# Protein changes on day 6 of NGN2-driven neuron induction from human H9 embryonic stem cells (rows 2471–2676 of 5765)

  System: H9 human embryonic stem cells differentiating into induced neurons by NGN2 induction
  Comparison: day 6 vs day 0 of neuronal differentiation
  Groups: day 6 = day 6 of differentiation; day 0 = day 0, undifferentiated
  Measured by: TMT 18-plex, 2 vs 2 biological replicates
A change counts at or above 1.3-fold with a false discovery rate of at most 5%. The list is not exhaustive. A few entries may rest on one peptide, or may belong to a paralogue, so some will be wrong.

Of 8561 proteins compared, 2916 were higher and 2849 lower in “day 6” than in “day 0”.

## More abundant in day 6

| gene | protein name | factor | consistent replicates |
| --- | --- | --- | --- |
| DYNLL1 | Dynein light chain 1, cytoplasmic | 2.2-fold | 2/2 |
| APBA1 | Amyloid-beta A4 precursor protein-binding family A member 1 | 2.2-fold | 2/2 |
| TMCC1 | Transmembrane and coiled-coil domains protein 1 | 2.2-fold | 2/2 |
| COL5A1 | Collagen alpha-1(V) chain | 2.2-fold | 2/2 |
| ADCK1 | AarF domain-containing protein kinase 1 | 2.2-fold | 2/2 |
| EGLN1 | Egl nine homolog 1 | 2.2-fold | 2/2 |
| VPS37D | Vacuolar protein sorting-associated protein 37D | 2.2-fold | 2/2 |
| ZNRF2 | E3 ubiquitin-protein ligase ZNRF2 | 2.2-fold | 2/2 |
| TGFBRAP1 | Transforming growth factor-beta receptor-associated protein 1 | 2.2-fold | 2/2 |
| ZNF618 | Zinc finger protein 618 | 2.2-fold | 2/2 |
| POMGNT1 | Protein O-linked-mannose beta-1,2-N-acetylglucosaminyltransferase 1 | 2.2-fold | 2/2 |
| CXXC5 | CXXC-type zinc finger protein 5 | 2.2-fold | 2/2 |
| NECAB1 | N-terminal EF-hand calcium-binding protein 1 | 2.2-fold | 2/2 |
| FAM174A | Membrane protein FAM174A | 2.2-fold | 2/2 |
| TMEM123 | Porimin | 2.2-fold | 2/2 |
| POLH | DNA polymerase eta | 2.2-fold | 2/2 |
| ARHGEF10L | Rho guanine nucleotide exchange factor 10-like protein | 2.2-fold | 2/2 |
| CADM4 | Cell adhesion molecule 4 | 2.2-fold | 2/2 |
| REPS2 | RalBP1-associated Eps domain-containing protein 2 | 2.2-fold | 2/2 |
| HDAC8 | Histone deacetylase 8 | 2.2-fold | 2/2 |
| DENND5A | DENN domain-containing protein 5A | 2.2-fold | 2/2 |
| PCDH17 | Protocadherin-17 | 2.2-fold | 2/2 |
| SBF1 | Myotubularin-related protein 5 | 2.2-fold | 2/2 |
| SLC25A46 | Mitochondrial outer membrane protein SLC25A46 | 2.2-fold | 2/2 |
| SH2B1 | SH2B adapter protein 1 | 2.2-fold | 2/2 |
| EFCAB7 | EF-hand calcium-binding domain-containing protein 7 | 2.2-fold | 2/2 |
| SLC49A4 | Solute carrier family 49 member 4 | 2.2-fold | 2/2 |
| LGALS1 | Galectin-1 | 2.2-fold | 2/2 |
| SZT2 | KICSTOR complex protein SZT2 | 2.2-fold | 2/2 |
| RAD23A | UV excision repair protein RAD23 homolog A | 2.2-fold | 2/2 |
| PPP1R3D | Protein phosphatase 1 regulatory subunit 3D | 2.2-fold | 2/2 |
| GDPGP1 | GDP-D-glucose phosphorylase 1 | 2.2-fold | 2/2 |
| COX7C | Cytochrome c oxidase subunit 7C, mitochondrial | 2.2-fold | 2/2 |
| XPNPEP3 | Xaa-Pro aminopeptidase 3 | 2.2-fold | 2/2 |
| PIK3C2B | Phosphatidylinositol 4-phosphate 3-kinase C2 domain-containing subunit beta | 2.2-fold | 2/2 |
| KMT2E | Inactive histone-lysine N-methyltransferase 2E | 2.2-fold | 2/2 |
| ITGA4 | Integrin alpha-4 | 2.2-fold | 2/2 |
| SLC26A2 | Sulfate transporter | 2.2-fold | 2/2 |
| LAMP2 | Lysosome-associated membrane glycoprotein 2 | 2.2-fold | 2/2 |
| GDF11 | Growth/differentiation factor 11 | 2.2-fold | 2/2 |
| RPLP1 | Large ribosomal subunit protein P1 | 2.2-fold | 2/2 |
| ADK | Adenosine kinase | 2.2-fold | 2/2 |
| RAB4B | Ras-related protein Rab-4B | 2.2-fold | 2/2 |
| LRRC8B | Volume-regulated anion channel subunit LRRC8B | 2.2-fold | 2/2 |
| BLOC1S3 | Biogenesis of lysosome-related organelles complex 1 subunit 3 | 2.1-fold | 2/2 |
| ATP2B1 | Plasma membrane calcium-transporting ATPase 1 | 2.1-fold | 2/2 |
| PODXL2 | Podocalyxin-like protein 2 | 2.1-fold | 2/2 |
| APAF1 | Apoptotic protease-activating factor 1 | 2.1-fold | 2/2 |
| MTHFSD | Methenyltetrahydrofolate synthase domain-containing protein | 2.1-fold | 2/2 |
| KIAA1549 | UPF0606 protein KIAA1549 | 2.1-fold | 2/2 |
| TTLL1 | Polyglutamylase complex subunit TTLL1 | 2.1-fold | 2/2 |
| C11orf24 | Uncharacterized protein C11orf24 | 2.1-fold | 2/2 |
| CLEC16A | Protein CLEC16A | 2.1-fold | 2/2 |
| EXOG | Nuclease EXOG, mitochondrial | 2.1-fold | 2/2 |
| KDM4B | Lysine-specific demethylase 4B | 2.1-fold | 2/2 |
| CYRIA | CYFIP-related Rac1 interactor A | 2.1-fold | 2/2 |
| SELENOM | Selenoprotein M | 2.1-fold | 2/2 |
| SNAPIN | SNARE-associated protein Snapin | 2.1-fold | 2/2 |
| FUT8 | Alpha-(1,6)-fucosyltransferase | 2.1-fold | 2/2 |
| LAMTOR5 | Ragulator complex protein LAMTOR5 | 2.1-fold | 2/2 |
| TTC13 | Tetratricopeptide repeat protein 13 | 2.1-fold | 2/2 |
| CHCHD4 | Mitochondrial intermembrane space import and assembly protein 40 | 2.1-fold | 2/2 |
| RCAN1 | Calcipressin-1 | 2.1-fold | 2/2 |
| ARHGAP10 | Rho GTPase-activating protein 10 | 2.1-fold | 2/2 |
| SEPTIN3 | Neuronal-specific septin-3 | 2.1-fold | 2/2 |
| TMEM126A | Transmembrane protein 126A | 2.1-fold | 2/2 |
| KIAA1191 | Putative monooxygenase p33MONOX | 2.1-fold | 2/2 |
| UNC119B | Protein unc-119 homolog B | 2.1-fold | 2/2 |
| PKM | Pyruvate kinase PKM | 2.1-fold | 2/2 |
| TLE4 | Transducin-like enhancer protein 4 | 2.1-fold | 2/2 |
| CACNA1H | Voltage-dependent T-type calcium channel subunit alpha-1H | 2.1-fold | 2/2 |
| GPHN | Gephyrin | 2.1-fold | 2/2 |
| CLCN4 | H(+)/Cl(-) exchange transporter 4 | 2.1-fold | 2/2 |
| SLC9A9 | Sodium/hydrogen exchanger 9 | 2.1-fold | 2/2 |
| PPFIA3 | Liprin-alpha-3 | 2.1-fold | 2/2 |
| AGPAT3 | 1-acyl-sn-glycerol-3-phosphate acyltransferase gamma | 2.1-fold | 2/2 |
| RAB5B | Ras-related protein Rab-5B | 2.1-fold | 2/2 |
| HSD11B1L | Hydroxysteroid 11-beta-dehydrogenase 1-like protein | 2.1-fold | 2/2 |
| TSEN34 | tRNA-splicing endonuclease subunit Sen34 | 2.1-fold | 2/2 |
| RIOK3 | Serine/threonine-protein kinase RIO3 | 2.1-fold | 2/2 |
| BORCS5 | BLOC-1-related complex subunit 5 | 2.1-fold | 2/2 |
| DLGAP3 | Disks large-associated protein 3 | 2.1-fold | 2/2 |
| SLC35A1 | CMP-sialic acid transporter | 2.1-fold | 2/2 |
| GALK1 | Galactokinase | 2.1-fold | 2/2 |
| SYTL4 | Synaptotagmin-like protein 4 | 2.1-fold | 2/2 |
| TKFC | Triokinase/FMN cyclase | 2.1-fold | 2/2 |
| PMVK | Phosphomevalonate kinase | 2.1-fold | 2/2 |
| PRDX5 | Peroxiredoxin-5, mitochondrial | 2.1-fold | 2/2 |
| ATPAF2 | ATP synthase mitochondrial F1 complex assembly factor 2 | 2.1-fold | 2/2 |
| C6orf136 | Uncharacterized protein C6orf136 | 2.1-fold | 2/2 |
| MED13L | Mediator of RNA polymerase II transcription subunit 13-like | 2.1-fold | 2/2 |
| GNAO1 | Guanine nucleotide-binding protein G(o) subunit alpha | 2.1-fold | 2/2 |
| IFT20 | Intraflagellar transport protein 20 homolog | 2.1-fold | 2/2 |
| PPP1R3F | Protein phosphatase 1 regulatory subunit 3F | 2.1-fold | 2/2 |
| ANTXR1 | Anthrax toxin receptor 1 | 2.1-fold | 2/2 |
| TULP4 | Tubby-related protein 4 | 2.1-fold | 2/2 |
| WASF3 | Actin-binding protein WASF3 | 2.1-fold | 2/2 |
| PKNOX2 | Homeobox protein PKNOX2 | 2.1-fold | 2/2 |
| CKAP4 | Cytoskeleton-associated protein 4 | 2.1-fold | 2/2 |
| COQ8A | Atypical kinase COQ8A, mitochondrial | 2.1-fold | 2/2 |
| PDE6D | Retinal rod rhodopsin-sensitive cGMP 3',5'-cyclic phosphodiesterase subunit delta | 2.1-fold | 2/2 |
| FERRY3 | Ferry endosomal RAB5 effector complex subunit 3 | 2.1-fold | 2/2 |
| COX7A2 | Cytochrome c oxidase subunit 7A2, mitochondrial | 2.1-fold | 2/2 |

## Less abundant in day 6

| gene | protein name | factor | consistent replicates |
| --- | --- | --- | --- |
| RPL22 | Large ribosomal subunit protein eL22 | 2-fold | 2/2 |
| METTL21A | Protein N-lysine methyltransferase METTL21A | 2-fold | 2/2 |
| LRRC59 | Leucine-rich repeat-containing protein 59 | 2-fold | 2/2 |
| EEF1A1 | Elongation factor 1-alpha 1 | 2-fold | 2/2 |
| IRF3 | Interferon regulatory factor 3 | 2-fold | 2/2 |
| EEF2 | Elongation factor 2 | 2-fold | 2/2 |
| USP14 | Ubiquitin carboxyl-terminal hydrolase 14 | 2-fold | 2/2 |
| SCNM1 | Sodium channel modifier 1 | 2-fold | 2/2 |
| SUPT16H | FACT complex subunit SPT16 | 2-fold | 2/2 |
| GPX8 | Probable glutathione peroxidase 8 | 2-fold | 2/2 |
| L3HYPDH | Trans-3-hydroxy-L-proline dehydratase | 2-fold | 2/2 |
| URB1 | Nucleolar pre-ribosomal-associated protein 1 | 2-fold | 2/2 |
| RPL30 | Large ribosomal subunit protein eL30 | 2-fold | 2/2 |
| IDE | Insulin-degrading enzyme | 2-fold | 2/2 |
| SAMHD1 | Deoxynucleoside triphosphate triphosphohydrolase SAMHD1 | 2-fold | 2/2 |
| CEP55 | Centrosomal protein of 55 kDa | 2-fold | 2/2 |
| BRINP1 | BMP/retinoic acid-inducible neural-specific protein 1 | 2-fold | 2/2 |
| NARS1 | Asparagine--tRNA ligase, cytoplasmic | 2-fold | 2/2 |
| NOP14 | Nucleolar protein 14 | 2-fold | 2/2 |
| PTPRK | Receptor-type tyrosine-protein phosphatase kappa | 2-fold | 2/2 |
| RANBP2 | E3 SUMO-protein ligase RanBP2 | 2-fold | 2/2 |
| ABHD17B | Alpha/beta hydrolase domain-containing protein 17B | 2-fold | 2/2 |
| SKIL | Ski-like protein | 2-fold | 2/2 |
| CC2D1B | Coiled-coil and C2 domain-containing protein 1B | 2-fold | 2/2 |
| GMPR2 | GMP reductase 2 | 2-fold | 2/2 |
| SMARCA1 | SWI/SNF-related matrix-associated actin-dependent regulator of chromatin subfamily A member 1 | 2-fold | 2/2 |
| FABP5 | Fatty acid-binding protein 5 | 2-fold | 2/2 |
| SNUPN | Snurportin-1 | 2-fold | 2/2 |
| WDR53 | WD repeat-containing protein 53 | 2-fold | 2/2 |
| NOP56 | Nucleolar protein 56 | 2-fold | 2/2 |
| RPS11 | Small ribosomal subunit protein uS17 | 2-fold | 2/2 |
| CDKAL1 | Threonylcarbamoyladenosine tRNA methylthiotransferase | 2-fold | 2/2 |
| PSME3 | Proteasome activator complex subunit 3 | 2-fold | 2/2 |
| MSMO1 | Methylsterol monooxygenase 1 | 2-fold | 2/2 |
| RPS9 | Small ribosomal subunit protein uS4 | 2-fold | 2/2 |
| RPS23 | Small ribosomal subunit protein uS12 | 2-fold | 2/2 |
| DESI2 | Deubiquitinase DESI2 | 2-fold | 2/2 |
| CCDC88C | Protein Daple | 2-fold | 2/2 |
| PFN1 | Profilin-1 | 2-fold | 2/2 |
| STK35 | Serine/threonine-protein kinase 35 | 2-fold | 2/2 |
| CLNS1A | Methylosome subunit pICln | 2-fold | 2/2 |
| S100PBP | S100P-binding protein | 2-fold | 2/2 |
| URB2 | Unhealthy ribosome biogenesis protein 2 homolog | 2-fold | 2/2 |
| RPL17 | Large ribosomal subunit protein uL22 | 2-fold | 2/2 |
| POM121C | Nuclear envelope pore membrane protein POM 121C | 2-fold | 2/2 |
| ITM2B | Integral membrane protein 2B | 2-fold | 2/2 |
| SYNGR2 | Synaptogyrin-2 | 2-fold | 2/2 |
| GMPPA | Mannose-1-phosphate guanylyltransferase regulatory subunit alpha | 2-fold | 2/2 |
| DDX5 | Probable ATP-dependent RNA helicase DDX5 | 2-fold | 2/2 |
| KIN | DNA/RNA-binding protein KIN17 | 2-fold | 2/2 |
| NME2P1 | Putative nucleoside diphosphate kinase | 2-fold | 2/2 |
| TFB2M | Dimethyladenosine transferase 2, mitochondrial | 2-fold | 2/2 |
| NHSL1 | NHS-like protein 1 | 2-fold | 2/2 |
| TICRR | Treslin | 2-fold | 2/2 |
| SEC14L1 | SEC14-like protein 1 | 2-fold | 2/2 |
| MCM3AP | Germinal-center associated nuclear protein | 2-fold | 2/2 |
| PSPH | Phosphoserine phosphatase | 2-fold | 2/2 |
| ENO2 | Gamma-enolase | 2-fold | 2/2 |
| TRIM45 | E3 ubiquitin-protein ligase TRIM45 | 2-fold | 2/2 |
| ARHGAP1 | Rho GTPase-activating protein 1 | 2-fold | 2/2 |
| ATF7IP2 | Activating transcription factor 7-interacting protein 2 | 2-fold | 2/2 |
| KLHDC4 | Kelch domain-containing protein 4 | 2-fold | 2/2 |
| PTPN6 | Tyrosine-protein phosphatase non-receptor type 6 | 2-fold | 2/2 |
| TTC1 | Tetratricopeptide repeat protein 1 | 2-fold | 2/2 |
| CHTF18 | Chromosome transmission fidelity protein 18 homolog | 2-fold | 2/2 |
| OMA1 | Metalloendopeptidase OMA1, mitochondrial | 2-fold | 2/2 |
| HNRNPF | Heterogeneous nuclear ribonucleoprotein F | 2-fold | 2/2 |
| ANXA11 | Annexin A11 | 2-fold | 2/2 |
| PRPF40A | Pre-mRNA-processing factor 40 homolog A | 2-fold | 2/2 |
| RPS8 | Small ribosomal subunit protein eS8 | 2-fold | 2/2 |
| CNDP2 | Cytosolic non-specific dipeptidase | 2-fold | 2/2 |
| HMGCR | 3-hydroxy-3-methylglutaryl-coenzyme A reductase | 2-fold | 2/2 |
| MAP9 | Microtubule-associated protein 9 | 2-fold | 2/2 |
| SLC15A4 | Solute carrier family 15 member 4 | 2-fold | 2/2 |
| SLC7A5 | Large neutral amino acids transporter small subunit 1 | 2-fold | 2/2 |
| CECR2 | Chromatin remodeling regulator CECR2 | 2-fold | 2/2 |
| UBE3D | E3 ubiquitin-protein ligase E3D | 2-fold | 2/2 |
| FREM2 | FRAS1-related extracellular matrix protein 2 | 1.9-fold | 2/2 |
| ACSL3 | Fatty acid CoA ligase Acsl3 | 1.9-fold | 2/2 |
| TMX2 | Thioredoxin-related transmembrane protein 2 | 1.9-fold | 2/2 |
| WDR44 | WD repeat-containing protein 44 | 1.9-fold | 2/2 |
| MED11 | Mediator of RNA polymerase II transcription subunit 11 | 1.9-fold | 2/2 |
| MTERF3 | Transcription termination factor 3, mitochondrial | 1.9-fold | 2/2 |
| ATAD5 | ATPase family AAA domain-containing protein 5 | 1.9-fold | 2/2 |
| RPL10A | Large ribosomal subunit protein uL1 | 1.9-fold | 2/2 |
| NOP53 | Ribosome biogenesis protein NOP53 | 1.9-fold | 2/2 |
| DENND11 | DENN domain-containing protein 11 | 1.9-fold | 2/2 |
| COIL | Coilin | 1.9-fold | 2/2 |
| CAPRIN1 | Caprin-1 | 1.9-fold | 2/2 |
| RPS4X | Small ribosomal subunit protein eS4, X isoform | 1.9-fold | 2/2 |
| DEK | Protein DEK | 1.9-fold | 2/2 |
| RPL27A | Large ribosomal subunit protein uL15 | 1.9-fold | 2/2 |
| DDX51 | ATP-dependent RNA helicase DDX51 | 1.9-fold | 2/2 |
| FAM114A1 | Protein NOXP20 | 1.9-fold | 2/2 |
| SHQ1 | Protein SHQ1 homolog | 1.9-fold | 2/2 |
| RBMS1 | RNA-binding motif, single-stranded-interacting protein 1 | 1.9-fold | 2/2 |
| OIP5 | Protein Mis18-beta | 1.9-fold | 2/2 |
| MRM3 | rRNA methyltransferase 3, mitochondrial | 1.9-fold | 2/2 |
| FTL | Ferritin light chain | 1.9-fold | 2/2 |
| ORC4 | Origin recognition complex subunit 4 | 1.9-fold | 2/2 |
| ITM2A | Integral membrane protein 2A | 1.9-fold | 2/2 |
| SCAF11 | Protein SCAF11 | 1.9-fold | 2/2 |
| NUMB | Protein numb homolog | 1.9-fold | 2/2 |